## Proteins co-purifying with tagged DICER versus a control immunoprecipitation in uninfected human HEK293T cells

DICER is the ribonuclease that cuts double-stranded RNA into microRNAs and small interfering RNAs, working with partners such as TRBP (TARBP2), PACT (PRKRA) and Argonaute proteins. DICER-knockout HEK293T cells were rescued with FLAG-HA-tagged human DICER, and the tagged protein was pulled down with anti-HA beads from mock-infected cells. An anti-MYC pull-down from the same cells served as the background control.

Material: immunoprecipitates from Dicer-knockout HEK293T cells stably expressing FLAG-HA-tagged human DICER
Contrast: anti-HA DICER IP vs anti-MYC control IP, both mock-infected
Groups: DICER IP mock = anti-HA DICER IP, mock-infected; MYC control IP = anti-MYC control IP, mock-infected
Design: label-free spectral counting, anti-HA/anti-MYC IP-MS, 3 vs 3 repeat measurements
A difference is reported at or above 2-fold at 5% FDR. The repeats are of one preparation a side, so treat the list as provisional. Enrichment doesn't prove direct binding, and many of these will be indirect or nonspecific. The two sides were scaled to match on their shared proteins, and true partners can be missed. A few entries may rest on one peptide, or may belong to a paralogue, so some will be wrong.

Of 1579 proteins tested, 119 were enriched.

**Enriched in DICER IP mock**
DICER1, Endoribonuclease Dicer  560x
TARBP2, RISC-loading complex subunit TARBP2  170x
RPL24, Large ribosomal subunit protein eL24  22x
RPL17, Large ribosomal subunit protein uL22  19x
RPS15, Small ribosomal subunit protein uS19  16x
RPS24, Small ribosomal subunit protein eS24  15x
USP10, Ubiquitin carboxyl-terminal hydrolase 10  15x
RPL9, Large ribosomal subunit protein uL6  14x
RPLP2, Large ribosomal subunit protein P2  12x
STAU2, Double-stranded RNA-binding protein Staufen homolog 2  11x
RPL27A, Large ribosomal subunit protein uL15  11x
RPS8, Small ribosomal subunit protein eS8  10x
PA2G4, Proliferation-associated protein 2G4  8.8x
UBAP2L, Ubiquitin-associated protein 2-like  8.8x
RPS29, Small ribosomal subunit protein uS14  8.1x
LARP4B, La-related protein 4B  8x
NSUN2, RNA cytosine C(5)-methyltransferase NSUN2  7.8x
SND1, Staphylococcal nuclease domain-containing protein 1  7.5x
UBAP2, Ubiquitin-associated protein 2  7x
CNOT2, CCR4-NOT transcription complex subunit 2  6.3x
CCDC124, Coiled-coil domain-containing protein 124  6.3x
TRMT1L, tRNA (guanine(27)-N(2))-dimethyltransferase  6.2x
LARP4, La-related protein 4  6.2x
RFC1, Replication factor C subunit 1  5.7x
ATXN2L, Ataxin-2-like protein  5.5x
RPL21, Large ribosomal subunit protein eL21  5.5x
RPS17, Small ribosomal subunit protein eS17  5.4x
G3BP1, Ras GTPase-activating protein-binding protein 1  5.4x
RPL13A, Large ribosomal subunit protein uL13  5.3x
AGO2, Protein argonaute-2  5.3x
PRRC2A, Protein PRRC2A  5.3x
RPS3, Small ribosomal subunit protein uS3  5.3x
RPL30, Large ribosomal subunit protein eL30  5.2x
RPS23, Small ribosomal subunit protein uS12  5x
RPL26, Large ribosomal subunit protein uL24  5x
RPS18, Small ribosomal subunit protein uS13  5x
RPS10, Small ribosomal subunit protein eS10  4.9x
RPL7A, Large ribosomal subunit protein eL8  4.9x
GIGYF2, GRB10-interacting GYF protein 2  4.8x
RPL32, Large ribosomal subunit protein eL32  4.8x
SRP14, Signal recognition particle 14 kDa protein  4.8x
RPS6, Small ribosomal subunit protein eS6  4.7x
SPATS2, Spermatogenesis-associated serine-rich protein 2  4.7x
RPL18, Large ribosomal subunit protein eL18  4.6x
MOV10, Helicase MOV-10  4.4x
PRRC2C, Protein PRRC2C  4.3x
RPS2, Small ribosomal subunit protein uS5  4.3x
RPL10, Large ribosomal subunit protein uL16  4.2x
TRMT6, tRNA (adenine(58)-N(1))-methyltransferase non-catalytic subunit TRM6  4.2x
RPLP0, Large ribosomal subunit protein uL10  4.1x
UPF1, Regulator of nonsense transcripts 1  4.1x
RPL6, Large ribosomal subunit protein eL6  4.1x
RPL35, Large ribosomal subunit protein uL29  4x
RPS4X, Small ribosomal subunit protein eS4, X isoform  4x
SERBP1, SERPINE1 mRNA-binding protein 1  4x
RPL19, Large ribosomal subunit protein eL19  4x
CAPRIN1, Caprin-1  3.9x
RPL18A, Large ribosomal subunit protein eL20  3.7x
RPS9, Small ribosomal subunit protein uS4  3.7x
RPL12, Large ribosomal subunit protein uL11  3.7x
RPS7, Small ribosomal subunit protein eS7  3.5x
G3BP2, Ras GTPase-activating protein-binding protein 2  3.4x
RPS28, Small ribosomal subunit protein eS28  3.4x
RPS13, Small ribosomal subunit protein uS15  3.4x
RPS19, Small ribosomal subunit protein eS19  3.4x
RPL23A, Large ribosomal subunit protein uL23  3.4x
RACK1, Small ribosomal subunit protein RACK1  3.4x
RPL4, Large ribosomal subunit protein uL4  3.4x
RRBP1, Ribosome-binding protein 1  3.4x
RPL5, Large ribosomal subunit protein uL18  3.3x
RPL14, Large ribosomal subunit protein eL14  3.3x
RPS3A, Small ribosomal subunit protein eS1  3.3x
EIF5B, Eukaryotic translation initiation factor 5B  3.2x
RPL23, Large ribosomal subunit protein uL14  3.2x
RPL13, Large ribosomal subunit protein eL13  3.2x
RPL3, Large ribosomal subunit protein uL3  3.2x
FMR1, Fragile X messenger ribonucleoprotein 1  3.2x
RPS25, Small ribosomal subunit protein eS25  3.2x
RPS20, Small ribosomal subunit protein uS10  3.2x
PRKDC, DNA-dependent protein kinase catalytic subunit  3.2x
RPS12, Small ribosomal subunit protein eS12  3.1x
RPL28, Large ribosomal subunit protein eL28  3.1x
STAU1, Double-stranded RNA-binding protein Staufen homolog 1  3.1x
RPL15, Large ribosomal subunit protein eL15  3.1x
RPL8, Large ribosomal subunit protein uL2  3.1x
RPL10A, Large ribosomal subunit protein uL1  3.1x
XRCC5, X-ray repair cross-complementing protein 5  3x
RPS16, Small ribosomal subunit protein uS9  3x
DHX30, ATP-dependent RNA helicase DHX30  3x
RPL31, Large ribosomal subunit protein eL31  2.9x
RPL7, Large ribosomal subunit protein uL30  2.9x
RPL22, Large ribosomal subunit protein eL22  2.8x
RPS11, Small ribosomal subunit protein uS17  2.8x
PRPF38A, Pre-mRNA-splicing factor 38A  2.7x
RPL34, Large ribosomal subunit protein eL34  2.7x
RPS27, Small ribosomal subunit protein eS27  2.6x
ZC3H4, Zinc finger CCCH domain-containing protein 4  2.6x
RPS5, Small ribosomal subunit protein uS7  2.5x
RPSA, Small ribosomal subunit protein uS2  2.5x
RPL11, Large ribosomal subunit protein uL5  2.5x
FXR2, RNA-binding protein FXR2  2.4x
RPS15A, Small ribosomal subunit protein uS8  2.4x
RPLP1, Large ribosomal subunit protein P1  2.3x
RPL35A, Large ribosomal subunit protein eL33  2.1x

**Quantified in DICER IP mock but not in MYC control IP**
PRKRA, Interferon-inducible double-stranded RNA-dependent protein kinase activator A  3/3 replicates
RPL38, Large ribosomal subunit protein eL38  3/3 replicates
BTF3, Transcription factor BTF3  3/3 replicates
CNOT1, CCR4-NOT transcription complex subunit 1  3/3 replicates
H2BC17, Histone H2B type 1-O  3/3 replicates
EDRF1, Erythroid differentiation-related factor 1  3/3 replicates
RPL36, Large ribosomal subunit protein eL36  3/3 replicates
EDF1, Endothelial differentiation-related factor 1  3/3 replicates
EIF3A, Eukaryotic translation initiation factor 3 subunit A  3/3 replicates
PRCC, Proline-rich protein PRCC  3/3 replicates
HERC5, E3 ISG15--protein ligase HERC5  3/3 replicates
ZCCHC3, Zinc finger CCHC domain-containing protein 3  3/3 replicates
MTDH, Protein LYRIC  3/3 replicates
NUFIP2, FMR1-interacting protein NUFIP2  3/3 replicates
SPATS2L, SPATS2-like protein  3/3 replicates

Besides DICER itself, TRBP and PACT, its established dsRNA-binding cofactors, are among the most enriched proteins. Many ribosomal proteins and stress-granule or RNA-granule proteins (G3BP1, UBAP2L, ATXN2L, USP10, STAU2) also co-purify; these may be indirect, RNA-bridged associations rather than direct partners. The interferon-induced ligase HERC5 is also seen only with DICER. The three replicates per condition are technical repeats from one cell line, not independent biological samples.